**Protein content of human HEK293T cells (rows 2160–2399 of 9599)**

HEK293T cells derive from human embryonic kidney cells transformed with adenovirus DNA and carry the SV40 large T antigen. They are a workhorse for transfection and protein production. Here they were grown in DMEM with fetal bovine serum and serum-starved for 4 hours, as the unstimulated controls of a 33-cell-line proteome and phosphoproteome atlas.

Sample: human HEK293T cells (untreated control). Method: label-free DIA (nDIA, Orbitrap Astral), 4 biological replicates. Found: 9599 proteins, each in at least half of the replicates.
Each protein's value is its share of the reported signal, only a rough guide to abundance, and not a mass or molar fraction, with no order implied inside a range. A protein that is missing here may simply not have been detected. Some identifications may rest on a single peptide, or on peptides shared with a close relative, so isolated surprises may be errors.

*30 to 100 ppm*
{"gene": "AAMDC", "accession": "Q9H7C9", "description": "Mth938 domain-containing protein"}
{"gene": "AATF", "accession": "Q9NY61", "description": "Protein AATF"}
{"gene": "ABCF3", "accession": "Q9NUQ8", "description": "ATP-binding cassette sub-family F member 3"}
{"gene": "ACOX1", "accession": "Q15067", "description": "Peroxisomal acyl-coenzyme A oxidase 1"}
{"gene": "ADI1", "accession": "Q9BV57", "description": "Acireductone dioxygenase"}
{"gene": "ANXA4", "accession": "P09525", "description": "Annexin A4"}
{"gene": "ARFGAP2", "accession": "Q8N6H7", "description": "ADP-ribosylation factor GTPase-activating protein 2"}
{"gene": "ARHGAP17", "accession": "Q68EM7", "description": "Rho GTPase-activating protein 17"}
{"gene": "ARL2BP", "accession": "Q9Y2Y0", "description": "ADP-ribosylation factor-like protein 2-binding protein"}
{"gene": "ARL8A", "accession": "Q96BM9", "description": "ADP-ribosylation factor-like protein 8A"}
{"gene": "ARPC1B", "accession": "O15143", "description": "Actin-related protein 2/3 complex subunit 1B"}
{"gene": "ATAD1", "accession": "Q8NBU5", "description": "Outer mitochondrial transmembrane helix translocase"}
{"gene": "ATG3", "accession": "Q9NT62", "description": "Ubiquitin-like-conjugating enzyme ATG3"}
{"gene": "ATL3", "accession": "Q6DD88", "description": "Atlastin-3"}
{"gene": "ATP2B1", "accession": "P20020", "description": "Plasma membrane calcium-transporting ATPase 1"}
{"gene": "ATP6V1C1", "accession": "P21283", "description": "V-type proton ATPase subunit C 1"}
{"gene": "BACC1", "accession": "Q8IXM2", "description": "BPTF-associated chromatin complex component 1"}
{"gene": "BAG3", "accession": "O95817", "description": "BAG family molecular chaperone regulator 3"}
{"gene": "BAIAP2", "accession": "Q9UQB8", "description": "BAR/IMD domain-containing adapter protein 2"}
{"gene": "BRD4", "accession": "O60885", "description": "Bromodomain-containing protein 4"}
{"gene": "C8orf33", "accession": "Q9H7E9", "description": "UPF0488 protein C8orf33"}
{"gene": "CASK", "accession": "O14936", "description": "Peripheral plasma membrane protein CASK"}
{"gene": "CASP3", "accession": "P42574", "description": "Caspase-3"}
{"gene": "CASP7", "accession": "P55210", "description": "Caspase-7"}
{"gene": "CC2D1A", "accession": "Q6P1N0", "description": "Coiled-coil and C2 domain-containing protein 1A"}
{"gene": "CCDC6", "accession": "Q16204", "description": "Coiled-coil domain-containing protein 6"}
{"gene": "CCDC86", "accession": "Q9H6F5", "description": "Coiled-coil domain-containing protein 86"}
{"gene": "CDC27", "accession": "P30260", "description": "Cell division cycle protein 27 homolog"}
{"gene": "CDIPT", "accession": "O14735", "description": "CDP-diacylglycerol--inositol 3-phosphatidyltransferase"}
{"gene": "CENPF", "accession": "P49454", "description": "Centromere protein F"}
{"gene": "CEP170", "accession": "Q5SW79", "description": "Centrosomal protein of 170 kDa"}
{"gene": "CHAF1B", "accession": "Q13112", "description": "Chromatin assembly factor 1 subunit B"}
{"gene": "CHD1L", "accession": "Q86WJ1", "description": "Chromodomain-helicase-DNA-binding protein 1-like"}
{"gene": "CLPP", "accession": "Q16740", "description": "ATP-dependent Clp protease proteolytic subunit, mitochondrial"}
{"gene": "CNN2", "accession": "Q99439", "description": "Calponin-2"}
{"gene": "COA7", "accession": "Q96BR5", "description": "Cytochrome c oxidase assembly factor 7"}
{"gene": "COPS8", "accession": "Q99627", "description": "COP9 signalosome complex subunit 8"}
{"gene": "CRTAP", "accession": "O75718", "description": "Cartilage-associated protein"}
{"gene": "CSNK1A1", "accession": "P48729", "description": "Casein kinase I isoform alpha"}
{"gene": "CSRP2", "accession": "Q16527", "description": "Cysteine and glycine-rich protein 2"}
{"gene": "CTNNB1", "accession": "P35222", "description": "Catenin beta-1"}
{"gene": "DCAF13", "accession": "Q9NV06", "description": "DDB1- and CUL4-associated factor 13"}
{"gene": "DCAKD", "accession": "Q8WVC6", "description": "Dephospho-CoA kinase domain-containing protein"}
{"gene": "DDX10", "accession": "Q13206", "description": "Probable ATP-dependent RNA helicase DDX10"}
{"gene": "DDX20", "accession": "Q9UHI6", "description": "Probable ATP-dependent RNA helicase DDX20"}
{"gene": "DDX49", "accession": "Q9Y6V7", "description": "Probable ATP-dependent RNA helicase DDX49"}
{"gene": "DHX16", "accession": "O60231", "description": "Pre-mRNA-splicing factor ATP-dependent RNA helicase DHX16"}
{"gene": "DHX57", "accession": "Q6P158", "description": "Putative ATP-dependent RNA helicase DHX57"}
{"gene": "DHX8", "accession": "Q14562", "description": "ATP-dependent RNA helicase DHX8"}
{"gene": "DIMT1", "accession": "Q9UNQ2", "description": "Dimethyladenosine transferase"}
{"gene": "DMAP1", "accession": "Q9NPF5", "description": "DNA methyltransferase 1-associated protein 1"}
{"gene": "DNTTIP2", "accession": "Q5QJE6", "description": "Deoxynucleotidyltransferase terminal-interacting protein 2"}
{"gene": "DPYSL5", "accession": "Q9BPU6", "description": "Dihydropyrimidinase-related protein 5"}
{"gene": "DSG2", "accession": "Q14126", "description": "Desmoglein-2"}
{"gene": "EDC3", "accession": "Q96F86", "description": "Enhancer of mRNA-decapping protein 3"}
{"gene": "EIF2B2", "accession": "P49770", "description": "Translation initiation factor eIF2B subunit beta"}
{"gene": "EIF2B4", "accession": "Q9UI10", "description": "Translation initiation factor eIF2B subunit delta"}
{"gene": "ESYT2", "accession": "A0FGR8", "description": "Extended synaptotagmin-2"}
{"gene": "EXOSC10", "accession": "Q01780", "description": "Exosome complex component 10"}
{"gene": "EXOSC9", "accession": "Q06265", "description": "Exosome complex component RRP45"}
{"gene": "FAHD1", "accession": "Q6P587", "description": "Oxaloacetate tautomerase FAHD1, mitochondrial"}
{"gene": "FAM120A", "accession": "Q9NZB2", "description": "Constitutive coactivator of PPAR-gamma-like protein 1"}
{"gene": "FBXO22", "accession": "Q8NEZ5", "description": "F-box only protein 22"}
{"gene": "FERMT2", "accession": "Q96AC1", "description": "Fermitin family homolog 2"}
{"gene": "FKBP8", "accession": "Q14318", "description": "Peptidyl-prolyl cis-trans isomerase FKBP8"}
{"gene": "FLOT2", "accession": "Q14254", "description": "Flotillin-2"}
{"gene": "FMR1", "accession": "Q06787", "description": "Fragile X messenger ribonucleoprotein 1"}
{"gene": "FNTB", "accession": "P49356", "description": "Protein farnesyltransferase subunit beta"}
{"gene": "FXN", "accession": "Q16595", "description": "Frataxin, mitochondrial"}
{"gene": "GAA", "accession": "P10253", "description": "Lysosomal alpha-glucosidase"}
{"gene": "GALM", "accession": "Q96C23", "description": "Galactose mutarotase"}
{"gene": "GALNT1", "accession": "Q10472", "description": "Polypeptide N-acetylgalactosaminyltransferase 1"}
{"gene": "GATAD2A", "accession": "Q86YP4", "description": "Transcriptional repressor p66-alpha"}
{"gene": "GLB1", "accession": "P16278", "description": "Beta-galactosidase"}
{"gene": "GNL2", "accession": "Q13823", "description": "Nucleolar GTP-binding protein 2"}
{"gene": "GOLPH3L", "accession": "Q9H4A5", "description": "Golgi phosphoprotein 3-like"}
{"gene": "GOPC", "accession": "Q9HD26", "description": "Golgi-associated PDZ and coiled-coil motif-containing protein"}
{"gene": "GPX1", "accession": "P07203", "description": "Glutathione peroxidase 1"}
{"gene": "GRB2", "accession": "P62993", "description": "Growth factor receptor-bound protein 2"}
{"gene": "GSK3B", "accession": "P49841", "description": "Glycogen synthase kinase-3 beta"}
{"gene": "GTF2A1", "accession": "P52655", "description": "Transcription initiation factor IIA subunit 1"}
{"gene": "GTF3C4", "accession": "Q9UKN8", "description": "General transcription factor 3C polypeptide 4"}
{"gene": "GTF3C5", "accession": "Q9Y5Q8", "description": "General transcription factor 3C polypeptide 5"}
{"gene": "GTPBP1", "accession": "O00178", "description": "GTP-binding protein 1"}
{"gene": "HEATR3", "accession": "Q7Z4Q2", "description": "HEAT repeat-containing protein 3"}
{"gene": "HERC4", "accession": "Q5GLZ8", "description": "Probable E3 ubiquitin-protein ligase HERC4"}
{"gene": "HIGD1A", "accession": "Q9Y241", "description": "HIG1 domain family member 1A, mitochondrial"}
{"gene": "HMBS", "accession": "P08397", "description": "Porphobilinogen deaminase"}
{"gene": "HMGA2", "accession": "P52926", "description": "High mobility group protein HMGI-C"}
{"gene": "HMGCS1", "accession": "Q01581", "description": "Hydroxymethylglutaryl-CoA synthase, cytoplasmic"}
{"gene": "HNRNPH2", "accession": "P55795", "description": "Heterogeneous nuclear ribonucleoprotein H2"}
{"gene": "HNRNPLL", "accession": "Q8WVV9", "description": "Heterogeneous nuclear ribonucleoprotein L-like"}
{"gene": "HSDL1", "accession": "Q3SXM5", "description": "Inactive hydroxysteroid dehydrogenase-like protein 1"}
{"gene": "HSPA6", "accession": "P17066", "description": "Heat shock 70 kDa protein 6"}
{"gene": "HTATIP2", "accession": "Q9BUP3", "description": "Protein HTATIP2"}
{"gene": "IFT25", "accession": "Q9Y547", "description": "Intraflagellar transport protein 25 homolog"}
{"gene": "IFT27", "accession": "Q9BW83", "description": "Intraflagellar transport protein 27 homolog"}
{"gene": "IGBP1", "accession": "P78318", "description": "Immunoglobulin-binding protein 1"}
{"gene": "ISY1", "accession": "Q9ULR0", "description": "Pre-mRNA-splicing factor ISY1 homolog"}
{"gene": "ITGA3", "accession": "P26006", "description": "Integrin alpha-3"}
{"gene": "KDM3B", "accession": "Q7LBC6", "description": "Lysine-specific demethylase 3B"}
{"gene": "KIFBP", "accession": "Q96EK5", "description": "KIF-binding protein"}
{"gene": "KPNA1", "accession": "P52294", "description": "Importin subunit alpha-5"}
{"gene": "KRAS", "accession": "P01116", "description": "GTPase KRas"}
{"gene": "KRTCAP2", "accession": "Q8N6L1", "description": "Dolichyl-diphosphooligosaccharide--protein glycosyltransferase subunit KCP2"}
{"gene": "LACTB2", "accession": "Q53H82", "description": "Endoribonuclease LACTB2"}
{"gene": "LARS2", "accession": "Q15031", "description": "Leucine--tRNA ligase, mitochondrial"}
{"gene": "LCLAT1", "accession": "Q6UWP7", "description": "Lysocardiolipin acyltransferase 1"}
{"gene": "LEMD3", "accession": "Q9Y2U8", "description": "Inner nuclear membrane protein Man1"}
{"gene": "LIN7A", "accession": "O14910", "description": "Protein lin-7 homolog A"}
{"gene": "LNPK", "accession": "Q9C0E8", "description": "Endoplasmic reticulum junction formation protein lunapark"}
{"gene": "LRRC57", "accession": "Q8N9N7", "description": "Leucine-rich repeat-containing protein 57"}
{"gene": "LSM1", "accession": "O15116", "description": "U6 snRNA-associated Sm-like protein LSm1"}
{"gene": "LSM12", "accession": "Q3MHD2", "description": "Protein LSM12"}
{"gene": "LYPLA2", "accession": "O95372", "description": "Acyl-protein thioesterase 2"}
{"gene": "MAGT1", "accession": "Q9H0U3", "description": "Dolichyl-diphosphooligosaccharide--protein glycosyltransferase subunit MAGT1"}
{"gene": "MAP1B", "accession": "P46821", "description": "Microtubule-associated protein 1B"}
{"gene": "MAPK14", "accession": "Q16539", "description": "Mitogen-activated protein kinase 14"}
{"gene": "MED20", "accession": "Q9H944", "description": "Mediator of RNA polymerase II transcription subunit 20"}
{"gene": "MESD", "accession": "Q14696", "description": "LRP chaperone MESD"}
{"gene": "METTL3", "accession": "Q86U44", "description": "N(6)-adenosine-methyltransferase catalytic subunit METTL3"}
{"gene": "MFAP1", "accession": "P55081", "description": "Microfibrillar-associated protein 1"}
{"gene": "MMS19", "accession": "Q96T76", "description": "MMS19 nucleotide excision repair protein homolog"}
{"gene": "MORF4L2", "accession": "Q15014", "description": "Mortality factor 4-like protein 2"}
{"gene": "MPG", "accession": "P29372", "description": "DNA-3-methyladenine glycosylase"}
{"gene": "MPI", "accession": "P34949", "description": "Mannose-6-phosphate isomerase"}
{"gene": "MRPL2", "accession": "Q5T653", "description": "Large ribosomal subunit protein uL2m"}
{"gene": "MRPL41", "accession": "Q8IXM3", "description": "Large ribosomal subunit protein mL41"}
{"gene": "MRPL54", "accession": "Q6P161", "description": "Large ribosomal subunit protein mL54"}
{"gene": "MRPL58", "accession": "Q14197", "description": "Large ribosomal subunit protein mL62"}
{"gene": "MRPS10", "accession": "P82664", "description": "Small ribosomal subunit protein uS10m"}
{"gene": "MRPS9", "accession": "P82933", "description": "Small ribosomal subunit protein uS9m"}
{"gene": "MRRF", "accession": "Q96E11", "description": "Ribosome-recycling factor, mitochondrial"}
{"gene": "MT-ND1", "accession": "P03886", "description": "NADH-ubiquinone oxidoreductase chain 1"}
{"gene": "MTX2", "accession": "O75431", "description": "Metaxin-2"}
{"gene": "MVD", "accession": "P53602", "description": "Diphosphomevalonate decarboxylase"}
{"gene": "MYH11", "accession": "P35749", "description": "Myosin-11"}
{"gene": "NAPG", "accession": "Q99747", "description": "Gamma-soluble NSF attachment protein"}
{"gene": "NBN", "accession": "O60934", "description": "Nibrin"}
{"gene": "NCBP2", "accession": "P52298", "description": "Nuclear cap-binding protein subunit 2"}
{"gene": "NCK1", "accession": "P16333", "description": "SH2/SH3 adapter protein NCK1"}
{"gene": "NDRG2", "accession": "Q9UN36", "description": "Protein NDRG2"}
{"gene": "NDUFB2", "accession": "O95178", "description": "NADH dehydrogenase [ubiquinone] 1 beta subcomplex subunit 2, mitochondrial"}
{"gene": "NELFE", "accession": "P18615", "description": "Negative elongation factor E"}
{"gene": "NEMF", "accession": "O60524", "description": "Ribosome quality control complex subunit NEMF"}
{"gene": "NIFK", "accession": "Q9BYG3", "description": "MKI67 FHA domain-interacting nucleolar phosphoprotein"}
{"gene": "NOL11", "accession": "Q9H8H0", "description": "Nucleolar protein 11"}
{"gene": "NOSIP", "accession": "Q9Y314", "description": "Nitric oxide synthase-interacting protein"}
{"gene": "NT5DC2", "accession": "Q9H857", "description": "5'-nucleotidase domain-containing protein 2"}
{"gene": "NUP210", "accession": "Q8TEM1", "description": "Nuclear pore membrane glycoprotein 210"}
{"gene": "NUP35", "accession": "Q8NFH5", "description": "Nucleoporin NUP35"}
{"gene": "OGA", "accession": "O60502", "description": "Protein O-GlcNAcase"}
{"gene": "OGDH", "accession": "Q02218", "description": "2-oxoglutarate dehydrogenase complex component E1"}
{"gene": "OSBPL11", "accession": "Q9BXB4", "description": "Oxysterol-binding protein-related protein 11"}
{"gene": "PARN", "accession": "O95453", "description": "Poly(A)-specific ribonuclease PARN"}
{"gene": "PCYOX1", "accession": "Q9UHG3", "description": "Prenylcysteine oxidase 1"}
{"gene": "PHF23", "accession": "Q9BUL5", "description": "PHD finger protein 23"}
{"gene": "PITPNA", "accession": "Q00169", "description": "Phosphatidylinositol transfer protein alpha isoform"}
{"gene": "POLD3", "accession": "Q15054", "description": "DNA polymerase delta subunit 3"}
{"gene": "POLE4", "accession": "Q9NR33", "description": "DNA polymerase epsilon subunit 4"}
{"gene": "PPP1R8", "accession": "Q12972", "description": "Nuclear inhibitor of protein phosphatase 1"}
{"gene": "PPP4R1", "accession": "Q8TF05", "description": "Serine/threonine-protein phosphatase 4 regulatory subunit 1"}
{"gene": "PPP6R3", "accession": "Q5H9R7", "description": "Serine/threonine-protein phosphatase 6 regulatory subunit 3"}
{"gene": "PRKAA1", "accession": "Q13131", "description": "5'-AMP-activated protein kinase catalytic subunit alpha-1"}
{"gene": "PRPF38A", "accession": "Q8NAV1", "description": "Pre-mRNA-splicing factor 38A"}
{"gene": "PSAP", "accession": "P07602", "description": "Prosaposin"}
{"gene": "PTK2", "accession": "Q05397", "description": "Focal adhesion kinase 1"}
{"gene": "PUM1", "accession": "Q14671", "description": "Pumilio homolog 1"}
{"gene": "PUM3", "accession": "Q15397", "description": "Pumilio homolog 3"}
{"gene": "PUS1", "accession": "Q9Y606", "description": "Pseudouridylate synthase 1 homolog"}
{"gene": "PYM1", "accession": "Q9BRP8", "description": "Partner of Y14 and mago"}
{"gene": "QTRT1", "accession": "Q9BXR0", "description": "Queuine tRNA-ribosyltransferase catalytic subunit 1"}
{"gene": "RAB11FIP4", "accession": "Q86YS3", "description": "Rab11 family-interacting protein 4"}
{"gene": "RAB5B", "accession": "P61020", "description": "Ras-related protein Rab-5B"}
{"gene": "RABGGTA", "accession": "Q92696", "description": "Geranylgeranyl transferase type-2 subunit alpha"}
{"gene": "RABL3", "accession": "Q5HYI8", "description": "Rab-like protein 3"}
{"gene": "RABL6", "accession": "Q3YEC7", "description": "Rab-like protein 6"}
{"gene": "RBM26", "accession": "Q5T8P6", "description": "RNA-binding protein 26"}
{"gene": "RBM27", "accession": "Q9P2N5", "description": "RNA-binding protein 27"}
{"gene": "RDH14", "accession": "Q9HBH5", "description": "Retinol dehydrogenase 14"}
{"gene": "RER1", "accession": "O15258", "description": "Protein RER1"}
{"gene": "RFC1", "accession": "P35251", "description": "Replication factor C subunit 1"}
{"gene": "RIDA", "accession": "P52758", "description": "2-iminobutanoate/2-iminopropanoate deaminase"}
{"gene": "RNF114", "accession": "Q9Y508", "description": "E3 ubiquitin-protein ligase RNF114"}
{"gene": "RNF20", "accession": "Q5VTR2", "description": "E3 ubiquitin-protein ligase BRE1A"}
{"gene": "RNMT", "accession": "O43148", "description": "mRNA cap guanine-N(7) methyltransferase"}
{"gene": "ROCK2", "accession": "O75116", "description": "Rho-associated protein kinase 2"}
{"gene": "RPRD1A", "accession": "Q96P16", "description": "Regulation of nuclear pre-mRNA domain-containing protein 1A"}
{"gene": "RPRD2", "accession": "Q5VT52", "description": "Regulation of nuclear pre-mRNA domain-containing protein 2"}
{"gene": "RPS6KA3", "accession": "P51812", "description": "Ribosomal protein S6 kinase alpha-3"}
{"gene": "RRAGD", "accession": "Q9NQL2", "description": "Ras-related GTP-binding protein D"}
{"gene": "SAMHD1", "accession": "Q9Y3Z3", "description": "Deoxynucleoside triphosphate triphosphohydrolase SAMHD1"}
{"gene": "SART1", "accession": "O43290", "description": "U4/U6.U5 tri-snRNP-associated protein 1"}
{"gene": "SCO1", "accession": "O75880", "description": "Protein SCO1 homolog, mitochondrial"}
{"gene": "SEC63", "accession": "Q9UGP8", "description": "Translocation protein SEC63 homolog"}
{"gene": "SELENBP1", "accession": "Q13228", "description": "Methanethiol oxidase"}
{"gene": "SKIC8", "accession": "Q9GZS3", "description": "Superkiller complex protein 8"}
{"gene": "SLC25A22", "accession": "Q9H936", "description": "Mitochondrial glutamate carrier 1"}
{"gene": "SLC27A5", "accession": "Q9Y2P5", "description": "Long-chain fatty acid transport protein 5"}
{"gene": "SMNDC1", "accession": "O75940", "description": "Survival of motor neuron-related-splicing factor 30"}
{"gene": "SNAP23", "accession": "O00161", "description": "Synaptosomal-associated protein 23"}
{"gene": "SNF8", "accession": "Q96H20", "description": "Vacuolar-sorting protein SNF8"}
{"gene": "SNRNP27", "accession": "Q8WVK2", "description": "U4/U6.U5 small nuclear ribonucleoprotein 27 kDa protein"}
{"gene": "SNTB2", "accession": "Q13425", "description": "Beta-2-syntrophin"}
{"gene": "SPART", "accession": "Q8N0X7", "description": "Spartin"}
{"gene": "SRP19", "accession": "P09132", "description": "Signal recognition particle 19 kDa protein"}
{"gene": "STT3B", "accession": "Q8TCJ2", "description": "Dolichyl-diphosphooligosaccharide--protein glycosyltransferase subunit STT3B"}
{"gene": "SYMPK", "accession": "Q92797", "description": "Symplekin"}
{"gene": "TFB1M", "accession": "Q8WVM0", "description": "Dimethyladenosine transferase 1, mitochondrial"}
{"gene": "THOC1", "accession": "Q96FV9", "description": "THO complex subunit 1"}
{"gene": "THUMPD1", "accession": "Q9NXG2", "description": "THUMP domain-containing protein 1"}
{"gene": "THUMPD3", "accession": "Q9BV44", "description": "tRNA (guanine(6)-N(2))-methyltransferase THUMP3"}
{"gene": "TMEM214", "accession": "Q6NUQ4", "description": "Transmembrane protein 214"}
{"gene": "TMEM65", "accession": "Q6PI78", "description": "Transmembrane protein 65"}
{"gene": "TMOD3", "accession": "Q9NYL9", "description": "Tropomodulin-3"}
{"gene": "TMUB1", "accession": "Q9BVT8", "description": "Transmembrane and ubiquitin-like domain-containing protein 1"}
{"gene": "TOGARAM2", "accession": "Q6ZUX3", "description": "TOG array regulator of axonemal microtubules protein 2"}
{"gene": "TOMM7", "accession": "Q9P0U1", "description": "Mitochondrial import receptor subunit TOM7 homolog"}
{"gene": "TRAM1", "accession": "Q15629", "description": "Translocating chain-associated membrane protein 1"}
{"gene": "TRIP6", "accession": "Q15654", "description": "Thyroid receptor-interacting protein 6"}
{"gene": "TRMT5", "accession": "Q32P41", "description": "tRNA (guanine(37)-N(1))-methyltransferase"}
{"gene": "TSEN34", "accession": "Q9BSV6", "description": "tRNA-splicing endonuclease subunit Sen34"}
{"gene": "TUBB3", "accession": "Q13509", "description": "Tubulin beta-3 chain"}
{"gene": "TUBGCP2", "accession": "Q9BSJ2", "description": "Gamma-tubulin complex component 2"}
{"gene": "UAP1L1", "accession": "Q3KQV9", "description": "UDP-N-acetylhexosamine pyrophosphorylase-like protein 1"}
{"gene": "UBE2Q2", "accession": "Q8WVN8", "description": "Ubiquitin-conjugating enzyme E2 Q2"}
{"gene": "UBL5", "accession": "Q9BZL1", "description": "Ubiquitin-like protein 5"}
{"gene": "UBLCP1", "accession": "Q8WVY7", "description": "Ubiquitin-like domain-containing CTD phosphatase 1"}
{"gene": "UHRF1", "accession": "Q96T88", "description": "E3 ubiquitin-protein ligase UHRF1"}
{"gene": "UTP11", "accession": "Q9Y3A2", "description": "Probable U3 small nucleolar RNA-associated protein 11"}
{"gene": "UTP4", "accession": "Q969X6", "description": "U3 small nucleolar RNA-associated protein 4 homolog"}
{"gene": "VPS16", "accession": "Q9H269", "description": "Vacuolar protein sorting-associated protein 16 homolog"}
{"gene": "WDR46", "accession": "O15213", "description": "WD repeat-containing protein 46"}
{"gene": "WDR82", "accession": "Q6UXN9", "description": "WD repeat-containing protein 82"}
{"gene": "YME1L1", "accession": "Q96TA2", "description": "ATP-dependent zinc metalloprotease YME1L1"}
{"gene": "YTHDC1", "accession": "Q96MU7", "description": "YTH domain-containing protein 1"}
{"gene": "ZC3HAV1L", "accession": "Q96H79", "description": "Zinc finger CCCH-type antiviral protein 1-like"}
{"gene": "ZNRD2", "accession": "O60232", "description": "Protein ZNRD2"}
{"gene": "ZPR1", "accession": "O75312", "description": "Zinc finger protein ZPR1"}
{"gene": "ZSWIM5", "accession": "Q9P217", "description": "Zinc finger SWIM domain-containing protein 5"}